Title: ACTA1 Actin, alpha skeletal muscle, Bos taurus [P68138]

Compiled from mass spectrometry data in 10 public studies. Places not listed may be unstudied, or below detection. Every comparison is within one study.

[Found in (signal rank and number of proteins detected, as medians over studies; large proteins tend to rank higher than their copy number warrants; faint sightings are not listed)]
longissimus thoracis muscle  rank 2 of 600 (1 study)
skeletal muscle  rank 3 of 940 (1 study)
myoblasts  rank 38 of 4800 (1 study)
endometrial epithelial cells  rank 56 of 1700 (1 study)
blood serum  rank 67 of 400 (1 study)
sperm  rank 220 of 2500 (1 study)
milk  rank 93 of 160 (1 study)
oocytes  rank 390 of 840 (1 study)

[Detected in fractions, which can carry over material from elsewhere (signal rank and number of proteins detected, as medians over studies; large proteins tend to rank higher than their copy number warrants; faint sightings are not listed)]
ovarian medulla, decellularized extracellular matrix  rank 6 of 2200 (1 study)
oviduct, decellularized extracellular matrix  rank 8 of 2500 (1 study)
ovarian cortex, decellularized extracellular matrix  rank 10 of 1900 (1 study)
endometrium, decellularized extracellular matrix  rank 14 of 1900 (1 study)
bone, hydroxylamine extract  rank 60 of 410 (1 study)
bone, guanidine HCl extract  rank 110 of 620 (1 study)

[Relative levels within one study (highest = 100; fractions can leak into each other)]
ovarian medulla decellularized extracellular matrix 100, oviduct decellularized extracellular matrix 91, ovarian cortex decellularized extracellular matrix 77, endometrium decellularized extracellular matrix 26

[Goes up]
conventional differentiation medium vs undifferentiated myoblasts in myoblast medium [primary bovine myoblast lines derived from skeletal muscle and expanded in culture]: 1.9x (n=2)

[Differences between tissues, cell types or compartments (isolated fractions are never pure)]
endometrium vs oviduct [Bos taurus decellularized extracellular matrix]: 3.4x lower (n=10)